Proteome of untreated human OMM2.3 uveal melanoma cells [1-274 of 3291]

OMM2.3 is a human cell line derived from a liver metastasis of uveal melanoma, the most common primary eye cancer in adults. These untreated cells were the reference condition in a study of the antimalarial dihydroartemisinin combined with the mitochondrial uncoupler CCCP. Whole cells were lysed in SDS and digested with trypsin for label-free mass spectrometry.

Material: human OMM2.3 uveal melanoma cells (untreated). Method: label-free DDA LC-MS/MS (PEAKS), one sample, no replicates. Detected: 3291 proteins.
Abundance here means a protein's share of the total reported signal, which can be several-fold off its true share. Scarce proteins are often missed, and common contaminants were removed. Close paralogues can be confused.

| rank | gene | name | abundance (%) |
| --- | --- | --- | --- |
| 1 | VIM | Vimentin | 7.3 |
| 2 | H4C1 | Histone H4 | 6.3 |
| 3 | HNRNPA2B1 | Heterogeneous nuclear ribonucleoproteins A2/B1 | 1.3 |
| 4 | HSPD1 | 60 kDa heat shock protein, mitochondrial | 1.2 |
| 5 | H1-5 | Histone H1.5 | 1.1 |
| 6 | HSPA5 | Endoplasmic reticulum chaperone BiP | 0.98 |
| 7 | GAPDH | Glyceraldehyde-3-phosphate dehydrogenase | 0.91 |
| 8 | CALR | Calreticulin | 0.91 |
| 9 | H3C1 | Histone H3.1 | 0.85 |
| 10 | HSP90B1 | Endoplasmin | 0.85 |
| 11 | ATP1A1 | Sodium/potassium-transporting ATPase subunit alpha-1 | 0.85 |
| 12 | H2BC4 | Histone H2B type 1-C/E/F/G/I | 0.82 |
| 13 | ATP5F1A | ATP synthase F(1) complex subunit alpha, mitochondrial | 0.81 |
| 14 | NPM1 | Nucleophosmin | 0.8 |
| 15 | RPS27A | Ubiquitin-ribosomal protein eS31 fusion protein | 0.77 |
| 16 | HNRNPA1 | Heterogeneous nuclear ribonucleoprotein A1 | 0.75 |
| 17 | ENO1 | Alpha-enolase | 0.7 |
| 18 | HSPA8 | Heat shock cognate 71 kDa protein | 0.68 |
| 19 | HNRNPU | Heterogeneous nuclear ribonucleoprotein U | 0.67 |
| 20 | P4HB | Protein disulfide-isomerase | 0.66 |
| 21 | EEF1A1 | Elongation factor 1-alpha 1 | 0.66 |
| 22 | PRKDC | DNA-dependent protein kinase catalytic subunit | 0.61 |
| 23 | HSP90AB1 | Heat shock protein HSP 90-beta | 0.57 |
| 24 | PDIA3 | Protein disulfide-isomerase A3 | 0.57 |
| 25 | TKT | Transketolase | 0.56 |
| 26 | GANAB | Neutral alpha-glucosidase AB | 0.56 |
| 27 | HSPA9 | Stress-70 protein, mitochondrial | 0.54 |
| 28 | CANX | Calnexin | 0.52 |
| 29 | PRKCSH | Glucosidase 2 subunit beta | 0.46 |
| 30 | HNRNPA3 | Heterogeneous nuclear ribonucleoprotein A3 | 0.46 |
| 31 | EEF2 | Elongation factor 2 | 0.45 |
| 32 | DHX9 | ATP-dependent RNA helicase A | 0.43 |
| 33 | PPIB | Peptidyl-prolyl cis-trans isomerase B | 0.42 |
| 34 | SFPQ | Splicing factor, proline- and glutamine-rich | 0.42 |
| 35 | NONO | Non-POU domain-containing octamer-binding protein | 0.4 |
| 36 | LRPPRC | Leucine-rich PPR motif-containing protein, mitochondrial | 0.37 |
| 37 | MDH2 | Malate dehydrogenase, mitochondrial | 0.35 |
| 38 | ILF3 | Interleukin enhancer-binding factor 3 | 0.34 |
| 39 | LDHA | L-lactate dehydrogenase A chain | 0.34 |
| 40 | HSP90AA1 | Heat shock protein HSP 90-alpha | 0.34 |
| 41 | PPIA | Peptidyl-prolyl cis-trans isomerase A | 0.33 |
| 42 | ACO2 | Aconitate hydratase, mitochondrial | 0.33 |
| 43 | PDIA6 | Protein disulfide-isomerase A6 | 0.33 |
| 44 | NCL | Nucleolin | 0.33 |
| 45 | LDHB | L-lactate dehydrogenase B chain | 0.32 |
| 46 | ATP5F1B | ATP synthase F(1) complex subunit beta, mitochondrial | 0.31 |
| 47 | TUFM | Elongation factor Tu, mitochondrial | 0.31 |
| 48 | MATR3 | Matrin-3 | 0.3 |
| 49 | H2AZ1 | Histone H2A.Z | 0.29 |
| 50 | KHSRP | Far upstream element-binding protein 2 | 0.28 |
| 51 | XRCC6 | X-ray repair cross-complementing protein 6 | 0.28 |
| 52 | LMNB1 | Lamin-B1 | 0.27 |
| 53 | RPN1 | Dolichyl-diphosphooligosaccharide--protein glycosyltransferase subunit 1 | 0.27 |
| 54 | VDAC1 | Non-selective voltage-gated ion channel VDAC1 | 0.27 |
| 55 | FLNA | Filamin-A | 0.26 |
| 56 | PDIA4 | Protein disulfide-isomerase A4 | 0.26 |
| 57 | TRIM28 | Transcription intermediary factor 1-beta | 0.26 |
| 58 | LGALS1 | Galectin-1 | 0.25 |
| 59 | HNRNPM | Heterogeneous nuclear ribonucleoprotein M | 0.25 |
| 60 | HSPE1 | 10 kDa heat shock protein, mitochondrial | 0.25 |
| 61 | GSTP1 | Glutathione S-transferase P | 0.25 |
| 62 | FASN | Fatty acid synthase | 0.24 |
| 63 | PARP1 | Poly [ADP-ribose] polymerase 1 | 0.24 |
| 64 | XRCC5 | X-ray repair cross-complementing protein 5 | 0.24 |
| 65 | AHNAK | Neuroblast differentiation-associated protein AHNAK | 0.24 |
| 66 | NUMA1 | Nuclear mitotic apparatus protein 1 | 0.24 |
| 67 | H3-7 | Histone H3-7 | 0.23 |
| 68 | SLC25A5 | ADP/ATP translocase 2 | 0.22 |
| 69 | PHB2 | Prohibitin-2 | 0.22 |
| 70 | CALU | Calumenin | 0.22 |
| 71 | NNT | NAD(P) transhydrogenase, mitochondrial | 0.21 |
| 72 | PLOD3 | Multifunctional procollagen lysine hydroxylase and glycosyltransferase LH3 | 0.2 |
| 73 | RPL4 | Large ribosomal subunit protein uL4 | 0.2 |
| 74 | CLTC | Clathrin heavy chain 1 | 0.2 |
| 75 | SHMT2 | Serine hydroxymethyltransferase, mitochondrial | 0.2 |
| 76 | RAB7A | Ras-related protein Rab-7a | 0.2 |
| 77 | HSPB1 | Heat shock protein beta-1 | 0.19 |
| 78 | SND1 | Staphylococcal nuclease domain-containing protein 1 | 0.19 |
| 79 | CS | Citrate synthase | 0.19 |
| 80 | TUBB | Tubulin beta chain | 0.19 |
| 81 | PTBP1 | Polypyrimidine tract-binding protein 1 | 0.18 |
| 82 | ANXA2 | Annexin A2 | 0.18 |
| 83 | RPL7A | Large ribosomal subunit protein eL8 | 0.18 |
| 84 | PMEL | Melanocyte protein PMEL | 0.18 |
| 85 | HNRNPH1 | Heterogeneous nuclear ribonucleoprotein H | 0.17 |
| 86 | RPL6 | Large ribosomal subunit protein eL6 | 0.17 |
| 87 | SNRNP200 | U5 small nuclear ribonucleoprotein 200 kDa helicase | 0.17 |
| 88 | HADHA | Trifunctional enzyme subunit alpha mitochondrial | 0.17 |
| 89 | RALY | RNA-binding protein Raly | 0.17 |
| 90 | HMGA1 | High mobility group protein HMG-I/HMG-Y | 0.17 |
| 91 | PRPF8 | Pre-mRNA-processing-splicing factor 8 | 0.17 |
| 92 | SRSF1 | Serine/arginine-rich splicing factor 1 | 0.17 |
| 93 | SPTBN1 | Spectrin beta chain, non-erythrocytic 1 | 0.17 |
| 94 | ATP2A2 | Sarcoplasmic/endoplasmic reticulum calcium ATPase 2 | 0.17 |
| 95 | ALDOA | Fructose-bisphosphate aldolase A | 0.17 |
| 96 | ILF2 | Interleukin enhancer-binding factor 2 | 0.17 |
| 97 | VCP | Transitional endoplasmic reticulum ATPase | 0.17 |
| 98 | VDAC2 | Voltage-dependent anion-selective channel protein 2 | 0.16 |
| 99 | TYRP1 | 5,6-dihydroxyindole-2-carboxylic acid oxidase | 0.16 |
| 100 | RPL7 | Large ribosomal subunit protein uL30 | 0.16 |
| 101 | COL11A1 | Collagen alpha-1(XI) chain | 0.16 |
| 102 | PHB1 | Prohibitin 1 | 0.16 |
| 103 | RBM14 | RNA-binding protein 14 | 0.16 |
| 104 | FBL | rRNA 2'-O-methyltransferase fibrillarin | 0.15 |
| 105 | EEF1G | Elongation factor 1-gamma | 0.15 |
| 106 | DHX15 | ATP-dependent RNA helicase DHX15 | 0.15 |
| 107 | MYH9 | Myosin-9 | 0.15 |
| 108 | DDX5 | Probable ATP-dependent RNA helicase DDX5 | 0.15 |
| 109 | H2BC21 | Histone H2B type 2-E | 0.15 |
| 110 | RPN2 | Dolichyl-diphosphooligosaccharide--protein glycosyltransferase subunit 2 | 0.15 |
| 111 | DYNC1H1 | Cytoplasmic dynein 1 heavy chain 1 | 0.14 |
| 112 | PGK1 | Phosphoglycerate kinase 1 | 0.14 |
| 113 | RPL13 | Large ribosomal subunit protein eL13 | 0.14 |
| 114 | MCM5 | DNA replication licensing factor MCM5 | 0.14 |
| 115 | HADHB | Trifunctional enzyme subunit beta, mitochondrial | 0.14 |
| 116 | SF3B1 | Splicing factor 3B subunit 1 | 0.14 |
| 117 | RPS3 | Small ribosomal subunit protein uS3 | 0.14 |
| 118 | HMGB1 | High mobility group protein B1 | 0.14 |
| 119 | TXNDC5 | Thioredoxin domain-containing protein 5 | 0.14 |
| 120 | ATP1B3 | Sodium/potassium-transporting ATPase subunit beta-3 | 0.14 |
| 121 | CD44 | CD44 antigen | 0.14 |
| 122 | TPR | Nucleoprotein TPR | 0.13 |
| 123 | GTF2I | General transcription factor II-I | 0.13 |
| 124 | NOP56 | Nucleolar protein 56 | 0.13 |
| 125 | AK2 | Adenylate kinase 2 mitochondrial | 0.13 |
| 126 | RPLP2 | Large ribosomal subunit protein P2 | 0.13 |
| 127 | YWHAZ | 14-3-3 protein zeta/delta | 0.13 |
| 128 | PFN1 | Profilin-1 | 0.13 |
| 129 | RAN | GTP-binding nuclear protein Ran | 0.13 |
| 130 | PCNA | Proliferating cell nuclear antigen | 0.13 |
| 131 | LONP1 | Lon protease homolog, mitochondrial | 0.13 |
| 132 | ANXA5 | Annexin A5 | 0.13 |
| 133 | RPL3 | Large ribosomal subunit protein uL3 | 0.13 |
| 134 | RPS9 | 40S ribosomal protein S9 | 0.13 |
| 135 | MIF | Macrophage migration inhibitory factor | 0.13 |
| 136 | KPNB1 | Importin subunit beta-1 | 0.13 |
| 137 | PRDX3 | Thioredoxin-dependent peroxide reductase, mitochondrial | 0.13 |
| 138 | CYCS | Cytochrome c | 0.12 |
| 139 | DDX17 | Probable ATP-dependent RNA helicase DDX17 | 0.12 |
| 140 | MCAM | Cell surface glycoprotein MUC18 | 0.12 |
| 141 | HSPA1A | Heat shock 70 kDa protein 1A | 0.12 |
| 142 | MACROH2A1 | Core histone macro-H2A.1 | 0.12 |
| 143 | SF3B2 | Splicing factor 3B subunit 2 | 0.12 |
| 144 | CTSD | Cathepsin D | 0.12 |
| 145 | RRBP1 | Ribosome-binding protein 1 | 0.12 |
| 146 | NES | Nestin | 0.12 |
| 147 | TFRC | Transferrin receptor protein 1 | 0.12 |
| 148 | ACTN4 | Alpha-actinin-4 | 0.12 |
| 149 | PRDX1 | Peroxiredoxin-1 | 0.11 |
| 150 | LMNB2 | Lamin-B2 | 0.11 |
| 151 | DEK | Protein DEK | 0.11 |
| 152 | MCM3 | DNA replication licensing factor MCM3 | 0.11 |
| 153 | GOT2 | Aspartate aminotransferase, mitochondrial | 0.11 |
| 154 | RPLP0 | 60S acidic ribosomal protein P0 | 0.11 |
| 155 | AIFM1 | Apoptosis-inducing factor 1, mitochondrial | 0.11 |
| 156 | UBA1 | Ubiquitin-like modifier-activating enzyme 1 | 0.11 |
| 157 | KTN1 | Kinectin | 0.11 |
| 158 | COLGALT1 | Procollagen galactosyltransferase 1 | 0.11 |
| 159 | AHCY | Adenosylhomocysteinase | 0.11 |
| 160 | MCM6 | DNA replication licensing factor MCM6 | 0.11 |
| 161 | PLEC | Plectin | 0.11 |
| 162 | CYB5R3 | NADH-cytochrome b5 reductase 3 | 0.11 |
| 163 | DDX21 | Nucleolar RNA helicase 2 | 0.11 |
| 164 | CKAP4 | Cytoskeleton-associated protein 4 | 0.11 |
| 165 | TPI1 | Triosephosphate isomerase | 0.11 |
| 166 | FH | Fumarate hydratase, mitochondrial | 0.11 |
| 167 | SF3A1 | Splicing factor 3A subunit 1 | 0.1 |
| 168 | TOP1 | DNA topoisomerase 1 | 0.1 |
| 169 | SMC1A | Structural maintenance of chromosomes protein 1A | 0.1 |
| 170 | RPL5 | Large ribosomal subunit protein uL18 | 0.1 |
| 171 | SF3B3 | Splicing factor 3B subunit 3 | 0.1 |
| 172 | ACSL3 | Fatty acid CoA ligase Acsl3 | 0.1 |
| 173 | RPL15 | Large ribosomal subunit protein eL15 | 0.1 |
| 174 | HNRNPR | Heterogeneous nuclear ribonucleoprotein R | 0.1 |
| 175 | CFL1 | Cofilin-1 | 0.1 |
| 176 | IWS1 | Protein IWS1 homolog | 0.1 |
| 177 | MCM4 | DNA replication licensing factor MCM4 | 0.099 |
| 178 | TRAP1 | Heat shock protein 75 kDa, mitochondrial | 0.099 |
| 179 | FUS | RNA-binding protein FUS | 0.099 |
| 180 | ERP29 | Endoplasmic reticulum resident protein 29 | 0.098 |
| 181 | SMC3 | Structural maintenance of chromosomes protein 3 | 0.098 |
| 182 | STIP1 | Stress-induced-phosphoprotein 1 | 0.098 |
| 183 | SLC25A13 | Electrogenic aspartate/glutamate antiporter SLC25A13, mitochondrial | 0.097 |
| 184 | APMAP | Adipocyte plasma membrane-associated protein | 0.097 |
| 185 | CTSZ | Cathepsin Z | 0.096 |
| 186 | MCM7 | DNA replication licensing factor MCM7 | 0.096 |
| 187 | RPL8 | Large ribosomal subunit protein uL2 | 0.095 |
| 188 | RPS3A | Small ribosomal subunit protein eS1 | 0.095 |
| 189 | HYOU1 | Hypoxia up-regulated protein 1 | 0.094 |
| 190 | SRSF3 | Serine/arginine-rich splicing factor 3 | 0.093 |
| 191 | NOP58 | Nucleolar protein 58 | 0.092 |
| 192 | IARS2 | Isoleucine--tRNA ligase, mitochondrial | 0.092 |
| 193 | RPS16 | Small ribosomal subunit protein uS9 | 0.091 |
| 194 | RPL10A | Large ribosomal subunit protein uL1 | 0.091 |
| 195 | EPRS1 | Bifunctional glutamate/proline--tRNA ligase | 0.091 |
| 196 | PRPF19 | Pre-mRNA-processing factor 19 | 0.091 |
| 197 | LRRC59 | Leucine-rich repeat-containing protein 59 | 0.09 |
| 198 | MCM2 | DNA replication licensing factor MCM2 | 0.089 |
| 199 | MRPL17 | Large ribosomal subunit protein bL17m | 0.089 |
| 200 | RPL18 | 60S ribosomal protein L18 | 0.089 |
| 201 | RPS8 | Small ribosomal subunit protein eS8 | 0.088 |
| 202 | MTDH | Protein LYRIC | 0.088 |
| 203 | ATP5F1C | ATP synthase F(1) complex subunit gamma, mitochondrial | 0.088 |
| 204 | PTMA | Prothymosin alpha | 0.088 |
| 205 | RPL13A | Large ribosomal subunit protein uL13 | 0.087 |
| 206 | RSL1D1 | Ribosomal L1 domain-containing protein 1 | 0.087 |
| 207 | MTHFD1 | C-1-tetrahydrofolate synthase, cytoplasmic | 0.087 |
| 208 | EFTUD2 | 116 kDa U5 small nuclear ribonucleoprotein component | 0.087 |
| 209 | RELA | RELA protein | 0.085 |
| 210 | LMAN2 | Vesicular integral-membrane protein VIP36 | 0.085 |
| 211 | RACK1 | Small ribosomal subunit protein RACK1 | 0.085 |
| 212 | ELAVL1 | ELAV-like protein 1 | 0.085 |
| 213 | HNRNPK | Heterogeneous nuclear ribonucleoprotein K | 0.084 |
| 214 | PABPC1 | Polyadenylate-binding protein 1 | 0.084 |
| 215 | ALYREF | THO complex subunit 4 | 0.084 |
| 216 | ATL3 | Atlastin-3 | 0.083 |
| 217 | MDH1 | Malate dehydrogenase, cytoplasmic | 0.083 |
| 218 | RPS18 | Small ribosomal subunit protein uS13 | 0.083 |
| 219 | PA2G4 | Proliferation-associated protein 2G4 | 0.083 |
| 220 | COX4I1 | Cytochrome c oxidase subunit 4 isoform 1, mitochondrial | 0.083 |
| 221 | EIF4A3 | Eukaryotic initiation factor 4A-III | 0.082 |
| 222 | ANXA1 | Annexin A1 | 0.082 |
| 223 | LRPAP1 | Alpha-2-macroglobulin receptor-associated protein | 0.082 |
| 224 | SNRPD2 | Small nuclear ribonucleoprotein Sm D2 | 0.081 |
| 225 | THRAP3 | Thyroid hormone receptor-associated protein 3 | 0.081 |
| 226 | MKI67 | Proliferation marker protein Ki-67 | 0.081 |
| 227 | DARS1 | Aspartate--tRNA ligase, cytoplasmic | 0.08 |
| 228 | KIFC1 | Kinesin-like protein KIFC1 | 0.08 |
| 229 | PYGB | Glycogen phosphorylase, brain form | 0.079 |
| 230 | SLC3A2 | 4F2 cell-surface antigen heavy chain | 0.079 |
| 231 | CCT8 | T-complex protein 1 subunit theta | 0.079 |
| 232 | PLOD1 | Procollagen-lysine,2-oxoglutarate 5-dioxygenase 1 | 0.078 |
| 233 | C1QBP | Complement component 1 Q subcomponent-binding protein, mitochondrial | 0.078 |
| 234 | UQCRC2 | Cytochrome b-c1 complex subunit 2, mitochondrial | 0.078 |
| 235 | DDB1 | DNA damage-binding protein 1 | 0.078 |
| 236 | H1-4 | Histone H1.4 | 0.077 |
| 237 | MYBBP1A | Myb-binding protein 1A | 0.077 |
| 238 | HSPA4 | Heat shock 70 kDa protein 4 | 0.076 |
| 239 | PSMD2 | 26S proteasome non-ATPase regulatory subunit 2 | 0.076 |
| 240 | RPS2 | Small ribosomal subunit protein uS5 | 0.076 |
| 241 | RPS11 | Small ribosomal subunit protein uS17 | 0.075 |
| 242 | PCBP1 | Poly(rC)-binding protein 1 | 0.075 |
| 243 | RPL23A | Large ribosomal subunit protein uL23 | 0.074 |
| 244 | RPS14 | 40S ribosomal protein S14 | 0.074 |
| 245 | RAB11B | Ras-related protein Rab-11B | 0.074 |
| 246 | ACIN1 | Apoptotic chromatin condensation inducer in the nucleus | 0.073 |
| 247 | DDOST | Dolichyl-diphosphooligosaccharide--protein glycosyltransferase 48 kDa subunit | 0.073 |
| 248 | TMX1 | Thioredoxin-related transmembrane protein 1 | 0.073 |
| 249 | SET | Protein SET | 0.072 |
| 250 | MYDGF | Myeloid-derived growth factor | 0.072 |
| 251 | ALDH18A1 | Delta-1-pyrroline-5-carboxylate synthase | 0.072 |
| 252 | YBX1 | Y-box-binding protein 1 | 0.072 |
| 253 | DLD | Dihydrolipoyl dehydrogenase | 0.071 |
| 254 | ACTN1 | Alpha-actinin-1 | 0.07 |
| 255 | CBX3 | Chromobox protein homolog 3 | 0.07 |
| 256 | IMPDH2 | Inosine-5'-monophosphate dehydrogenase 2 | 0.069 |
| 257 | SRRM2 | Serine/arginine repetitive matrix protein 2 | 0.069 |
| 258 | HNRNPD | Heterogeneous nuclear ribonucleoprotein D0 | 0.069 |
| 259 | RPL11 | Large ribosomal subunit protein uL5 | 0.069 |
| 260 | ACAA2 | 3-ketoacyl-CoA thiolase mitochondrial | 0.069 |
| 261 | MYH10 | Myosin-10 | 0.069 |
| 262 | HNRNPAB | Heterogeneous nuclear ribonucleoprotein A/B | 0.069 |
| 263 | ST13 | Hsc70-interacting protein | 0.068 |
| 264 | HNRNPUL2 | Heterogeneous nuclear ribonucleoprotein U-like protein 2 | 0.068 |
| 265 | EIF3A | Eukaryotic translation initiation factor 3 subunit A | 0.068 |
| 266 | HEXB | Beta-hexosaminidase subunit beta | 0.068 |
| 267 | PRDX4 | Peroxiredoxin-4 | 0.067 |
| 268 | BCAP31 | B-cell receptor-associated protein 31 | 0.067 |
| 269 | MME | Neprilysin | 0.066 |
| 270 | CALM2 | Calmodulin-2 | 0.066 |
| 271 | VARS1 | Valine--tRNA ligase | 0.066 |
| 272 | CCT2 | T-complex protein 1 subunit beta | 0.065 |
| 273 | ARHGDIA | Rho GDP-dissociation inhibitor 1 | 0.065 |
| 274 | RCN1 | Reticulocalbin-1 | 0.065 |

Vimentin tops the list, consistent with the mesenchymal-like cytoskeleton of uveal melanoma cells, followed by core histones and RNA-binding hnRNPs. Endoplasmic reticulum chaperones and folding enzymes (BiP, endoplasmin, calreticulin, calnexin, protein disulfide-isomerases, glucosidase II) are prominent, as are mitochondrial proteins such as HSP60, mortalin and ATP synthase subunits.